Caenorhabditis elegans TuBulin folding Cofactor C homolog (tbcc-1)

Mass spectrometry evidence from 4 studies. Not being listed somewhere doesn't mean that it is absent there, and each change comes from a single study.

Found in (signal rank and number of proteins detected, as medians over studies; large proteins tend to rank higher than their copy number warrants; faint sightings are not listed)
- young adult | #2400 of 5400 (1 study)

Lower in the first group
- UV-B (60 mJ/cm2, 6 h) vs mock treatment, in whole L1 larvae of Caenorhabditis elegans (wild type N2): 1.6-fold (n=5)

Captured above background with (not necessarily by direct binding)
- UFD-3 TurboID pull-down vs no TurboID control, in streptavidin pull-downs from Caenorhabditis elegans worms: quantified only in UFD-3 TurboID (n=3)
- TurboID::PRG-1 pull-down vs TurboID::PIE-1 3'UTR control, in TurboID proximity-labelling pull-downs from adult Caenorhabditis elegans: 2.5-fold (n=3)